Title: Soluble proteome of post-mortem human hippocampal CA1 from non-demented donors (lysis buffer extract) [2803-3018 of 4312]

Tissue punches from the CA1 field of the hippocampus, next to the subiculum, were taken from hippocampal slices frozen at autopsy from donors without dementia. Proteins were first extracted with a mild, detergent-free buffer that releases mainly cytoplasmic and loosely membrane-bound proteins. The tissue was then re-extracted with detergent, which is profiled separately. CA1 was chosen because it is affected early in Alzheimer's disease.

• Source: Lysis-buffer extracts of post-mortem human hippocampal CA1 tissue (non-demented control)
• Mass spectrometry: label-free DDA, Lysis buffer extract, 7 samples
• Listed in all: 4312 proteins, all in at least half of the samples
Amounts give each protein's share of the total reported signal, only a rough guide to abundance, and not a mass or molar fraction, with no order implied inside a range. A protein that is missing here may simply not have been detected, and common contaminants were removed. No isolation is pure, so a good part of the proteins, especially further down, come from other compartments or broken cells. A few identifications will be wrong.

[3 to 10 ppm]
Symbol,Known location
ACBD3,Golgi and mitochondrion
ACOT9,mitochondrion
ACTN2,cytoplasm and myofibril
ADHFE1,mitochondrion
AGAP2,cytoplasm and nucleus
AIG1,cell membrane
ALDH18A1,mitochondrion
ALG11,endoplasmic reticulum
AMDHD2,
ANKRD33B,
ANLN,nucleus and cytoplasm
APOH,secreted
ARFIP1,Golgi
ARHGAP1,cytoplasm
ARHGEF12,cytoplasm and membrane
ARHGEF7,cell junction and focal adhesion
ARL8B,late endosome membrane and lysosome
ARPIN,cell projection and lamellipodium
ASTN1,cell membrane and perikaryon
ATL1,endoplasmic reticulum and Golgi
ATP6AP1,endoplasmic reticulum and cytoplasmic vesicle
AVL9,recycling endosome and membrane
BAG4,cytoplasm
BMI1,nucleus and cytoplasm
BORCS7,lysosome
BTD,secreted and extracellular space
C1orf50,
C4A,secreted and synapse
C5,secreted and target cell membrane
C7,secreted and target cell membrane
CA4,cell membrane
CBARP,cytoplasmic vesicle and secretory vesicle
CCDC43,
CD81,cell membrane and basolateral cell membrane
CDH11,cell membrane
CFDP1,chromosome and centromere
CLTRN,cell membrane
CNMD,secreted and extracellular space
COA3,mitochondrion
COA7,mitochondrion
COL22A1,secreted and extracellular space
COL4A2,secreted and extracellular space
COX7A2L,mitochondrion
CPT1C,cell projection and dendrite
CRB1,apical cell membrane and secreted
CRB2,apical cell membrane and cytoplasm
CRELD1,membrane
CRX,nucleus
CSRP2,nucleus
CYFIP1,cytoplasm and perinuclear region
CYGB,cytoplasm and nucleus
DCC,membrane
DHODH,mitochondrion
DHRS11,secreted
EGFLAM,secreted and extracellular space
EIF6,cytoplasm and nucleus
ENTPD3,cell membrane
ENY2,nucleus and nucleoplasm
ERICH5,
EXOG,mitochondrion
FAM234B,membrane and Golgi
FBP2,cell junction and cytoplasm
FBXO22,cytoplasm and nucleus
FDFT1,endoplasmic reticulum
FECH,mitochondrion
FERMT2,cytoplasm and cell cortex
FNBP1L,cytoplasm and cytoskeleton
FNTA,
FUCA2,secreted
FXN,mitochondrion and cytoplasm
FXYD6,cell membrane
GIPC1,cytoplasm and membrane
GLOD5,
GNA11,cell membrane and cytoplasm
GOLGB1,Golgi
GPALPP1,
GPRASP2,
GRSF1,mitochondrion and cytoplasm
GSK3B,cytoplasm and nucleus
GSTT2B,cytoplasm and cytosol
H3-3A,nucleus and chromosome
HAAO,cytoplasm and cytosol
HBE1,
HDAC6,cytoplasm and cytoskeleton
HINT3,cytoplasm and nucleus
HIP1R,cytoplasm and perinuclear region
HMGA1,nucleus and chromosome
HMGCS1,cytoplasm
HNRNPH1,nucleus and nucleoplasm
HOMER3,cytoplasm and postsynaptic density
HPD,cytoplasm and endoplasmic reticulum
HSDL1,mitochondrion
IGHA2,secreted and cell membrane
IGSF1,membrane and secreted
JAM2,cell membrane and cell junction
KLC2,cytoplasm and cytoskeleton
L3HYPDH,
LBHD2,
LGSN,
LIN7B,cell membrane and basolateral cell membrane
LRRC7,cytoplasm and postsynaptic density
LSM1,cytoplasm and p-body
LSR,cell membrane and cell junction
LYRM9,
MAPK8IP3,cytoplasm and Golgi
MAST1,cell membrane and cytoplasm
MGARP,mitochondrion
MINDY2,
MPRIP,cytoplasm and cytoskeleton
MRPL44,mitochondrion
MRPS28,mitochondrion
MSI2,cytoplasm
MTMR3,cytoplasm and cytosol
MTSS1,cytoplasm and cytoskeleton
MVD,cytoplasm
MYH11,melanosome
NAA30,cytoplasm and nucleus
NDUFA3,mitochondrion
NDUFS8,mitochondrion
NEK9,cytoplasm and nucleus
NOVA2,nucleus
NPC1,late endosome membrane and lysosome
NPTX2,secreted
NUDT14,cytoplasm
OLFM2,secreted and synapse
OPN1MW,cell membrane
OPTC,secreted and extracellular space
PC,mitochondrion
PCM1,cytoplasm and cytoskeleton
PCSK2,cytoplasmic vesicle and secretory vesicle
PCYOX1L,secreted
PDS5A,nucleus
PIGO,endoplasmic reticulum
PLPP3,cell membrane and basolateral cell membrane
PNMA6F,
PNPLA8,endoplasmic reticulum and mitochondrion
PPBP,secreted
PPIH,nucleus and cytoplasm
PPP4C,cytoplasm and nucleus
PRELP,secreted and extracellular space
PRKCE,cytoplasm and cytoskeleton
PTGS1,microsome membrane and endoplasmic reticulum
PTPRD,membrane
PTPRN2,cytoplasmic vesicle and secretory vesicle membrane
PTTG1IP,membrane and cytoplasm
RAB5A,cell membrane and early endosome membrane
RAB9A,cell membrane and endoplasmic reticulum
RALGAPA1,cytoplasm and nucleus
RAMAC,nucleus
RAP2A,midbody and cell projection
RBM26,
RBM3,nucleus and cytoplasm
RBM4,nucleus and nucleolus
RELCH,recycling endosome and Golgi
RNF170,endoplasmic reticulum
RPL17,cytoplasm
RPL23,cytoplasm
RPL29,cytoplasm
RPL30,cytoplasm
RPL31,cytoplasm
RPL9,cytoplasm
RPLP1,
RPS20,cytoplasm
RPS23,cytoplasm and cytosol
RRAGC,cytoplasm and nucleus
SACM1L,endoplasmic reticulum and Golgi
SAMD14,
SART3,nucleus and nucleoplasm
SCIN,cytoplasm and cytoskeleton
SDSL,
SEPTIN10,cytoplasm and cytoskeleton
SERPINF2,secreted
SETD7,nucleus and chromosome
SFN,cytoplasm and nucleus
SLC27A6,cell membrane and sarcolemma
SLC2A3,cell membrane and perikaryon
SLC30A1,cell membrane and basolateral cell membrane
SLC44A2,cell membrane and mitochondrion
SLC6A1,cell membrane and presynapse
SLC9A6,endosome membrane and recycling endosome membrane
SMARCE1,nucleus
SMYD5,cytoplasm
SNAP23,cell membrane and synapse
SNF8,cytoplasm and endosome membrane
SNRPB2,nucleus
SORCS2,cell membrane and cell projection
SOX2,nucleus and cytoplasm
SPARC,secreted and extracellular space
SPATA33,cytoplasm and cytosol
SRP9,cytoplasm
SRSF9,nucleus
STAG1,nucleus and chromosome
STS,cytoplasmic vesicle and secretory vesicle
SUPT5H,nucleus
SURF1,mitochondrion
SWAP70,cytoplasm and cell membrane
SYNGR2,cytoplasmic vesicle membrane and cytoplasmic vesicle
SYNPO2,nucleus and cytoplasm
SYT7,cell membrane and presynaptic cell membrane
TAF10,nucleus
TECPR1,cytoplasmic vesicle and autophagosome membrane
TECPR2,
TIMM13,mitochondrion
TM9SF2,endosome membrane and Golgi
TMF1,cytoplasm and nucleus
TNFRSF21,cell membrane
TOMM40,mitochondrion
TTC38,
TXNRD2,mitochondrion
UBE2E2,
UBE2I,nucleus and cytoplasm
VCPIP1,nucleus and cytoplasm
WASHC2A,early endosome membrane and cell membrane
YLPM1,nucleus
ZC3H4,chromosome
ZFPL1,Golgi